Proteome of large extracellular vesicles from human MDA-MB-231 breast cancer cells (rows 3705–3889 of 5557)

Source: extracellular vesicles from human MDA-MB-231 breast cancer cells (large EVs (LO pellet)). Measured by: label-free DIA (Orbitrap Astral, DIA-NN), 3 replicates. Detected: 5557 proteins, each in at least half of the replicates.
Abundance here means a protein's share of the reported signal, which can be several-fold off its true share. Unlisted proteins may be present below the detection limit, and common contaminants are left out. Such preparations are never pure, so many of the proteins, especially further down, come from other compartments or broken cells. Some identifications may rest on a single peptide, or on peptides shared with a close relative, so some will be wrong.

* CEMIP, Cell migration-inducing and hyaluronan-binding protein [Q8WUJ3] — 16 ppm, annotated in: nucleus and cytoplasm
* GIT1, ARF GTPase-activating protein GIT1 [Q9Y2X7] — 16 ppm, annotated in: cytoplasm and synapse
* TNFAIP2, Tumor necrosis factor alpha-induced protein 2 [Q03169] — 16 ppm
* HCFC1, Host cell factor 1 [P51610] — 16 ppm, annotated in: cytoplasm and nucleus
* ANAPC5, Anaphase-promoting complex subunit 5 [Q9UJX4] — 16 ppm, annotated in: nucleus and cytoplasm
* FHIP2A, FHF complex subunit HOOK interacting protein 2A [Q5W0V3] — 16 ppm
* GCNT2, N-acetyllactosaminide beta-1,6-N-acetylglucosaminyl-transferase [Q8N0V5] — 16 ppm, annotated in: Golgi
* SCYL2, SCY1-like protein 2 [Q6P3W7] — 16 ppm, annotated in: cytoplasmic vesicle and clathrin-coated vesicle
* PPM1A, Protein phosphatase 1A [P35813] — 16 ppm, annotated in: nucleus and cytoplasm
* WASHC5, WASH complex subunit 5 [Q12768] — 16 ppm, annotated in: cytoplasm and cytosol
* TRIP13, Pachytene checkpoint protein 2 homolog [Q15645] — 16 ppm
* TIMMDC1, Complex I assembly factor TIMMDC1, mitochondrial [Q9NPL8] — 16 ppm, annotated in: mitochondrion
* GMDS, GDP-mannose 4,6 dehydratase [O60547] — 16 ppm
* MFSD4B, Sodium-dependent glucose transporter 1 [Q5TF39] — 16 ppm, annotated in: apical cell membrane
* VAMP3, Vesicle-associated membrane protein 3 [Q15836] — 16 ppm, found in 2 of 3, annotated in: early endosome membrane and recycling endosome membrane
* APIP, Methylthioribulose-1-phosphate dehydratase [Q96GX9] — 16 ppm, annotated in: cytoplasm
* CMC2, COX assembly mitochondrial protein 2 homolog [Q9NRP2] — 16 ppm, annotated in: mitochondrion
* UQCC5, Ubiquinol-cytochrome c reductase complex assembly factor 5 [Q8WVI0] — 15 ppm, annotated in: mitochondrion
* UFL1, E3 UFM1-protein ligase 1 [O94874] — 15 ppm, annotated in: endoplasmic reticulum and cytoplasm
* C1QTNF3, Complement C1q tumor necrosis factor-related protein 3 [Q9BXJ4] — 15 ppm, annotated in: secreted
* MCMBP, Mini-chromosome maintenance complex-binding protein [Q9BTE3] — 15 ppm, annotated in: nucleus
* RASEF, Ras and EF-hand domain-containing protein [Q8IZ41] — 15 ppm, found in 2 of 3, annotated in: cytoplasm and perinuclear region
* RSPRY1, RING finger and SPRY domain-containing protein 1 [Q96DX4] — 15 ppm, annotated in: secreted
* OGFOD3, 2-oxoglutarate and iron-dependent oxygenase domain-containing protein 3 [Q6PK18] — 15 ppm, annotated in: membrane
* AKAP11, A-kinase anchor protein 11 [Q9UKA4] — 15 ppm, annotated in: cytoplasm and cytoskeleton
* CDH2, Cadherin-2 [P19022] — 15 ppm, annotated in: cell membrane and sarcolemma
* BHMT, Betaine--homocysteine S-methyltransferase 1 [Q93088] — 15 ppm, annotated in: cytoplasm and cytosol
* NUP54, Nucleoporin p54 [Q7Z3B4] — 15 ppm, annotated in: nucleus and nuclear pore complex
* UNC45A, Protein unc-45 homolog A [Q9H3U1] — 15 ppm, annotated in: cytoplasm and perinuclear region
* SLC25A16, Solute carrier family 25 member 16 [P16260] — 15 ppm, annotated in: mitochondrion
* TRIM21, E3 ubiquitin-protein ligase TRIM21 [P19474] — 15 ppm, annotated in: cytoplasm and cytoplasmic vesicle
* NIPA1, Magnesium transporter NIPA1 [Q7RTP0] — 15 ppm, annotated in: cell membrane and early endosome
* ARHGEF12, Rho guanine nucleotide exchange factor 12 [Q9NZN5] — 15 ppm, annotated in: cytoplasm and membrane
* FAM241A, Uncharacterized protein FAM241A [Q8N8J7] — 15 ppm, annotated in: membrane
* NXF1, Nuclear RNA export factor 1 [Q9UBU9] — 15 ppm, annotated in: nucleus and nucleoplasm
* MAGED2, Melanoma-associated antigen D2 [Q9UNF1] — 15 ppm
* FAM171A1, Protein FAM171A1 [Q5VUB5] — 15 ppm, annotated in: cell membrane
* CPSF2, Cleavage and polyadenylation specificity factor subunit 2 [Q9P2I0] — 15 ppm, annotated in: nucleus
* ADRM1, Proteasomal ubiquitin receptor ADRM1 [Q16186] — 15 ppm, annotated in: cytoplasm and nucleus
* TYRO3, Tyrosine-protein kinase receptor TYRO3 [Q06418] — 15 ppm, annotated in: cell membrane
* SMU1, WD40 repeat-containing protein SMU1 [Q2TAY7] — 15 ppm, annotated in: cytoplasm and nucleus
* UCHL5, Ubiquitin carboxyl-terminal hydrolase isozyme L5 [Q9Y5K5] — 15 ppm, annotated in: cytoplasm and nucleus
* SDSL, Serine dehydratase-like [Q96GA7] — 15 ppm
* RBM28, RNA-binding protein 28 [Q9NW13] — 15 ppm, found in 2 of 3, annotated in: nucleus and nucleolus
* GRPEL2, GrpE protein homolog 2, mitochondrial [Q8TAA5] — 15 ppm, annotated in: mitochondrion
* MRPS5, Small ribosomal subunit protein uS5m [P82675] — 15 ppm, annotated in: mitochondrion
* PTPN12, Tyrosine-protein phosphatase non-receptor type 12 [Q05209] — 15 ppm, annotated in: cytoplasm and cell junction
* ANAPC7, Anaphase-promoting complex subunit 7 [Q9UJX3] — 15 ppm, annotated in: cytoplasm and cytoskeleton
* SCP2, Sterol carrier protein 2 [P22307] — 15 ppm, annotated in: peroxisome and cytoplasm
* RABGAP1, Rab GTPase-activating protein 1 [Q9Y3P9] — 15 ppm, annotated in: cytoplasm and cytosol
* EPHB3, Ephrin type-B receptor 3 [P54753] — 15 ppm, annotated in: cell membrane and cell projection
* VARS2, Valine--tRNA ligase, mitochondrial [Q5ST30] — 15 ppm, annotated in: mitochondrion
* CMIP, C-Maf-inducing protein [Q8IY22] — 15 ppm, annotated in: nucleus and cytoplasm
* BAG5, BAG family molecular chaperone regulator 5 [Q9UL15] — 15 ppm
* MST1R, Macrophage-stimulating protein receptor [Q04912] — 15 ppm, annotated in: membrane
* TOMM34, Mitochondrial import receptor subunit TOM34 [Q15785] — 15 ppm, annotated in: cytoplasm and mitochondrion
* AKR1A1, Aldo-keto reductase family 1 member A1 [P14550] — 15 ppm, annotated in: cytoplasm and cytosol
* SMURF2, E3 ubiquitin-protein ligase SMURF2 [Q9HAU4] — 15 ppm, annotated in: nucleus and cytoplasm
* TBC1D13, TBC1 domain family member 13 [Q9NVG8] — 15 ppm, annotated in: membrane and cytoplasm
* UCHL3, Ubiquitin carboxyl-terminal hydrolase isozyme L3 [P15374] — 15 ppm, annotated in: cytoplasm
* GTF2A1, Transcription initiation factor IIA subunit 1 [P52655] — 15 ppm, annotated in: nucleus
* ALYREF, THO complex subunit 4 [Q86V81] — 15 ppm, annotated in: nucleus and cytoplasm
* ANAPC1, Anaphase-promoting complex subunit 1 [Q9H1A4] — 15 ppm
* SUPT5H, Transcription elongation factor SPT5 [O00267] — 15 ppm, annotated in: nucleus
* USP4, Ubiquitin carboxyl-terminal hydrolase 4 [Q13107] — 15 ppm, found in 2 of 3, annotated in: cytoplasm and nucleus
* TGFB1I1, Transforming growth factor beta-1-induced transcript 1 protein [O43294] — 15 ppm, found in 2 of 3, annotated in: cell junction and focal adhesion
* DHRS11, Dehydrogenase/reductase SDR family member 11 [Q6UWP2] — 15 ppm, annotated in: secreted
* C17orf75, Protein Njmu-R1 [Q9HAS0] — 15 ppm, annotated in: Golgi and cytoplasmic vesicle
* EPHX4, Epoxide hydrolase 4 [Q8IUS5] — 15 ppm, annotated in: membrane
* TLCD1, TLC domain-containing protein 1 [Q96CP7] — 15 ppm, annotated in: cell membrane
* PPP4R3A, Serine/threonine-protein phosphatase 4 regulatory subunit 3A [Q6IN85] — 15 ppm, annotated in: cytoplasm and cytoskeleton
* CORO1A, Coronin-1A [P31146] — 15 ppm, annotated in: cytoplasm and cytoskeleton
* AAGAB, Alpha- and gamma-adaptin-binding protein p34 [Q6PD74] — 15 ppm, annotated in: cytoplasm and cytosol
* PON2, Serum paraoxonase/arylesterase 2 [Q15165] — 15 ppm, annotated in: membrane
* GLMN, Glomulin [Q92990] — 15 ppm
* PRKAG2, 5'-AMP-activated protein kinase subunit gamma-2 [Q9UGJ0] — 15 ppm
* EIF2B3, Translation initiation factor eIF2B subunit gamma [Q9NR50] — 15 ppm, annotated in: cytoplasm and cytosol
* WDHD1, WD repeat and HMG-box DNA-binding protein 1 [O75717] — 15 ppm, annotated in: nucleus and nucleoplasm
* EHBP1L1, EH domain-binding protein 1-like protein 1 [Q8N3D4] — 15 ppm, annotated in: endosome
* IFI16, Gamma-interferon-inducible protein 16 [Q16666] — 15 ppm, annotated in: nucleus and cytoplasm
* CHPF, Chondroitin sulfate synthase 2 [Q8IZ52] — 15 ppm, annotated in: Golgi and cytoplasm
* SLC25A37, Mitoferrin-1 [Q9NYZ2] — 15 ppm, annotated in: mitochondrion
* MMAB, Corrinoid adenosyltransferase MMAB [Q96EY8] — 15 ppm, found in 2 of 3, annotated in: mitochondrion
* CPS1, Carbamoyl-phosphate synthase [ammonia], mitochondrial [P31327] — 15 ppm, found in 2 of 3, annotated in: mitochondrion and nucleus
* PICALM, Phosphatidylinositol-binding clathrin assembly protein [Q13492] — 15 ppm, annotated in: cell membrane and membrane
* WWP2, NEDD4-like E3 ubiquitin-protein ligase WWP2 [O00308] — 15 ppm, annotated in: nucleus
* LTBR, Tumor necrosis factor receptor superfamily member 3 [P36941] — 15 ppm, annotated in: membrane
* RRAGA, Ras-related GTP-binding protein A [Q7L523] — 15 ppm, annotated in: cytoplasm and nucleus
* SAAL1, Protein SAAL1 [Q96ER3] — 15 ppm, annotated in: nucleus
* FAHD1, Oxaloacetate tautomerase FAHD1, mitochondrial [Q6P587] — 15 ppm, annotated in: mitochondrion and cytoplasm
* PRKAG1, 5'-AMP-activated protein kinase subunit gamma-1 [P54619] — 15 ppm
* INF2, Inverted formin-2 [Q27J81] — 15 ppm, annotated in: cytoplasm and perinuclear region
* NOTCH1, Neurogenic locus notch homolog protein 1 [P46531] — 15 ppm, annotated in: cell membrane and late endosome membrane
* ARHGAP29, Rho GTPase-activating protein 29 [Q52LW3] — 15 ppm
* PLK1, Serine/threonine-protein kinase PLK1 [P53350] — 15 ppm, annotated in: nucleus and chromosome
* HECTD3, E3 ubiquitin-protein ligase HECTD3 [Q5T447] — 15 ppm, annotated in: cytoplasm and perinuclear region
* DRAP1, Dr1-associated corepressor [Q14919] — 15 ppm, annotated in: nucleus
* BCL10, B-cell lymphoma/leukemia 10 [O95999] — 15 ppm, annotated in: cytoplasm and perinuclear region
* NAGA, Alpha-N-acetylgalactosaminidase [P17050] — 15 ppm, annotated in: lysosome
* RPUSD4, Pseudouridylate synthase RPUSD4, mitochondrial [Q96CM3] — 15 ppm, annotated in: mitochondrion and nucleus
* VPS36, Vacuolar protein-sorting-associated protein 36 [Q86VN1] — 15 ppm, annotated in: cytoplasm and endosome
* SRSF5, Serine/arginine-rich splicing factor 5 [Q13243] — 15 ppm, annotated in: nucleus
* UBE2O, (E3-independent) E2 ubiquitin-conjugating enzyme [Q9C0C9] — 15 ppm, annotated in: cytoplasm and nucleus
* HNRNPA3, Heterogeneous nuclear ribonucleoprotein A3 [P51991] — 15 ppm, annotated in: nucleus
* MRRF, Ribosome-recycling factor, mitochondrial [Q96E11] — 15 ppm, annotated in: mitochondrion
* THG1L, Probable tRNA(His) guanylyltransferase [Q9NWX6] — 15 ppm, annotated in: cytoplasm and mitochondrion
* TEX10, Testis-expressed protein 10 [Q9NXF1] — 15 ppm, annotated in: nucleus and nucleoplasm
* PES1, Pescadillo homolog [O00541] — 15 ppm, annotated in: nucleus and nucleolus
* CYBC1, Cytochrome b-245 chaperone 1 [Q9BQA9] — 15 ppm, annotated in: endoplasmic reticulum
* USP25, Ubiquitin carboxyl-terminal hydrolase 25 [Q9UHP3] — 15 ppm, annotated in: cytoplasm and nucleus
* BNIP2, BCL2/adenovirus E1B 19 kDa protein-interacting protein 2 [Q12982] — 15 ppm, annotated in: cytoplasm and perinuclear region
* CPT2, Carnitine O-palmitoyltransferase 2, mitochondrial [P23786] — 15 ppm, annotated in: mitochondrion
* ABCC5, ATP-binding cassette sub-family C member 5 [O15440] — 15 ppm, annotated in: basolateral cell membrane and Golgi
* ASAP1, Arf-GAP with SH3 domain, ANK repeat and PH domain-containing protein 1 [Q9ULH1] — 15 ppm, annotated in: cytoplasm and membrane
* RNF130, E3 ubiquitin-protein ligase RNF130 [Q86XS8] — 15 ppm, annotated in: membrane and cytoplasm
* CLIC3, Chloride intracellular channel protein 3 [O95833] — 15 ppm, annotated in: nucleus and membrane
* TBC1D2, TBC1 domain family member 2A [Q9BYX2] — 15 ppm, annotated in: cytoplasm and cytoplasmic vesicle
* ATPAF1, ATP synthase mitochondrial F1 complex assembly factor 1 [Q5TC12] — 15 ppm, annotated in: mitochondrion
* SLC38A10, Solute carrier family 38 member 10 [Q9HBR0] — 15 ppm, found in 2 of 3, annotated in: membrane
* CARNMT1, Carnosine N-methyltransferase [Q8N4J0] — 15 ppm, annotated in: cytoplasm and cytosol
* EIPR1, EARP and GARP complex-interacting protein 1 [Q53HC9] — 15 ppm, annotated in: Golgi
* SNRNP40, U5 small nuclear ribonucleoprotein 40 kDa protein [Q96DI7] — 15 ppm, annotated in: nucleus
* EIF2B4, Translation initiation factor eIF2B subunit delta [Q9UI10] — 15 ppm, annotated in: cytoplasm and cytosol
* HP1BP3, Heterochromatin protein 1-binding protein 3 [Q5SSJ5] — 15 ppm, annotated in: nucleus and chromosome
* DDX39A, ATP-dependent RNA helicase DDX39A [O00148] — 15 ppm, found in 2 of 3, annotated in: nucleus and cytoplasm
* NOTCH3, Neurogenic locus notch homolog protein 3 [Q9UM47] — 15 ppm, annotated in: cell membrane and nucleus
* EDNRB, Endothelin receptor type B [P24530] — 15 ppm, annotated in: cell membrane
* DIAPH3, Protein diaphanous homolog 3 [Q9NSV4] — 15 ppm, annotated in: cytoplasm and nucleus
* PLD2, Phospholipase D2 [O14939] — 15 ppm, annotated in: cell membrane
* SCRN2, Secernin-2 [Q96FV2] — 15 ppm
* TPCN1, Two pore channel protein 1 [Q9ULQ1] — 15 ppm, annotated in: lysosome and endosome membrane
* COL6A3, Collagen alpha-3(VI) chain [P12111] — 15 ppm, annotated in: secreted and extracellular space
* PCSK9, Proprotein convertase subtilisin/kexin type 9 [Q8NBP7] — 15 ppm, annotated in: cytoplasm and secreted
* PLPP1, Phospholipid phosphatase 1 [O14494] — 15 ppm, annotated in: cell membrane and apical cell membrane
* KIFC2, Kinesin-like protein KIFC2 [Q96AC6] — 15 ppm, annotated in: cytoplasm and cytoskeleton
* MRE11, Double-strand break repair protein MRE11 [P49959] — 15 ppm, annotated in: nucleus and chromosome
* CPSF7, Cleavage and polyadenylation specificity factor subunit 7 [Q8N684] — 15 ppm, annotated in: nucleus and cytoplasm
* FER, Tyrosine-protein kinase Fer [P16591] — 15 ppm, found in 2 of 3, annotated in: cytoplasm and cytoskeleton
* DDX27, Probable ATP-dependent RNA helicase DDX27 [Q96GQ7] — 15 ppm, annotated in: nucleus and nucleolus
* VCAM1, Vascular cell adhesion protein 1 [P19320] — 14 ppm, annotated in: cell membrane and secreted
* CSTF3, Cleavage stimulation factor subunit 3 [Q12996] — 14 ppm, annotated in: nucleus
* PLCG1, 1-phosphatidylinositol 4,5-bisphosphate phosphodiesterase gamma-1 [P19174] — 14 ppm, annotated in: cell projection and lamellipodium
* FNBP1, Formin-binding protein 1 [Q96RU3] — 14 ppm, annotated in: cytoplasm and cytoskeleton
* ARHGAP12, Rho GTPase-activating protein 12 [Q8IWW6] — 14 ppm
* SLC25A38, Mitochondrial glycine transporter [Q96DW6] — 14 ppm, annotated in: mitochondrion
* GLA, Alpha-galactosidase A [P06280] — 14 ppm, annotated in: lysosome
* STAT3, Signal transducer and activator of transcription 3 [P40763] — 14 ppm, annotated in: cytoplasm and nucleus
* TNPO2, Transportin-2 [O14787] — 14 ppm, annotated in: cytoplasm and nucleus
* GBP2, Guanylate-binding protein 2 [P32456] — 14 ppm, annotated in: cytoplasmic vesicle membrane and Golgi
* ANKRD17, Ankyrin repeat domain-containing protein 17 [O75179] — 14 ppm, annotated in: cytoplasm and nucleus
* SLC35C2, Solute carrier family 35 member C2 [Q9NQQ7] — 14 ppm, annotated in: Golgi and endoplasmic reticulum
* HSD17B7, 3-keto-steroid reductase/17-beta-hydroxysteroid dehydrogenase 7 [P56937] — 14 ppm, annotated in: endoplasmic reticulum
* GTPBP4, GTP-binding protein 4 [Q9BZE4] — 14 ppm, annotated in: nucleus and nucleolus
* NID1, Nidogen-1 [P14543] — 14 ppm, annotated in: secreted and extracellular space
* CIAO1, Probable cytosolic iron-sulfur protein assembly protein CIAO1 [O76071] — 14 ppm, annotated in: cytoplasm
* SRPK2, SRSF protein kinase 2 [P78362] — 14 ppm, annotated in: cytoplasm and nucleus
* CERK, Ceramide kinase [Q8TCT0] — 14 ppm, found in 2 of 3, annotated in: cytoplasm and cell membrane
* UBASH3B, Ubiquitin-associated and SH3 domain-containing protein B [Q8TF42] — 14 ppm, annotated in: cytoplasm and nucleus
* SDF4, 45 kDa calcium-binding protein [Q9BRK5] — 14 ppm, annotated in: Golgi and cytoplasm
* CCNB1, G2/mitotic-specific cyclin-B1 [P14635] — 14 ppm, annotated in: cytoplasm and nucleus
* LZTFL1, Leucine zipper transcription factor-like protein 1 [Q9NQ48] — 14 ppm, annotated in: cytoplasm
* THBS4, Thrombospondin-4 [P35443] — 14 ppm, annotated in: endoplasmic reticulum and sarcoplasmic reticulum
* OGN, Mimecan [P20774] — 14 ppm, annotated in: secreted and extracellular space
* UXT, Protein UXT [Q9UBK9] — 14 ppm, annotated in: cytoplasm and nucleus
* FOXRED1, FAD-dependent oxidoreductase domain-containing protein 1 [Q96CU9] — 14 ppm, annotated in: mitochondrion
* PPP2CB, Serine/threonine-protein phosphatase 2A catalytic subunit beta isoform [P62714] — 14 ppm, annotated in: cytoplasm and nucleus
* MTO1, 5-taurinomethyluridine-[tRNA] synthase subunit MTO1, mitochondrial [Q9Y2Z2] — 14 ppm, annotated in: mitochondrion
* PRPF40A, Pre-mRNA-processing factor 40 homolog A [O75400] — 14 ppm, annotated in: nucleus
* CTPS2, CTP synthase 2 [Q9NRF8] — 14 ppm
* CHML, Rab proteins geranylgeranyltransferase component A 2 [P26374] — 14 ppm, annotated in: cytoplasm and cytosol
* VWA1, von Willebrand factor A domain-containing protein 1 [Q6PCB0] — 14 ppm, annotated in: secreted and extracellular space
* SF1, Splicing factor 1 [Q15637] — 14 ppm, annotated in: nucleus
* ENTR1, Endosome-associated-trafficking regulator 1 [Q96C92] — 14 ppm, annotated in: cytoplasm and early endosome
* TNIP1, TNFAIP3-interacting protein 1 [Q15025] — 14 ppm, annotated in: cytoplasm and nucleus
* DNASE1L1, Deoxyribonuclease-1-like 1 [P49184] — 14 ppm, annotated in: endoplasmic reticulum
* TRPM4, Transient receptor potential cation channel subfamily M member 4 [Q8TD43] — 14 ppm, annotated in: cell membrane and endoplasmic reticulum
* SNX18, Sorting nexin-18 [Q96RF0] — 14 ppm, annotated in: endomembrane system and endosome membrane
* TLR3, Toll-like receptor 3 [O15455] — 14 ppm, annotated in: endoplasmic reticulum and endosome membrane
* MBOAT2, Membrane-bound glycerophospholipid O-acyltransferase 2 [Q6ZWT7] — 14 ppm, annotated in: endoplasmic reticulum
* REEP4, Receptor expression-enhancing protein 4 [Q9H6H4] — 14 ppm, annotated in: endoplasmic reticulum
* ARAF, Serine/threonine-protein kinase A-Raf [P10398] — 14 ppm
* DOCK4, Dedicator of cytokinesis protein 4 [Q8N1I0] — 14 ppm, annotated in: cell membrane and cell projection
* LRCH3, DISP complex protein LRCH3 [Q96II8] — 14 ppm, annotated in: cytoplasm
* LACTB2, Endoribonuclease LACTB2 [Q53H82] — 14 ppm, annotated in: mitochondrion
* PDP2, [Pyruvate dehydrogenase [acetyl-transferring]]-phosphatase 2, mitochondrial [Q9P2J9] — 14 ppm, annotated in: mitochondrion